ETF1 (Eukaryotic peptide chain release factor subunit 1) in Macaca mulatta

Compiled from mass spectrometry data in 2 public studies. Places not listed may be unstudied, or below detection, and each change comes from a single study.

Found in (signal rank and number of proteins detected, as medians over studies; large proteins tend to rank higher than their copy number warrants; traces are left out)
pancreas: no. 680 of 5300 (1 study)
cecum: no. 810 of 6500 (1 study)
adrenal gland: no. 880 of 7100 (1 study)
stomach: no. 1100 of 6600 (1 study)
skin of back: no. 960 of 5300 (1 study)
thymus: no. 1100 of 6800 (1 study)
pituitary gland: no. 1200 of 7200 (1 study)
kidney: no. 1300 of 5900 (1 study)
carotid artery: no. 1100 of 4500 (1 study)
liver: no. 1500 of 4900 (1 study)
thyroid gland: no. 1600 of 5000 (1 study)
seminal plasma: no. 940 of 1600 (1 study)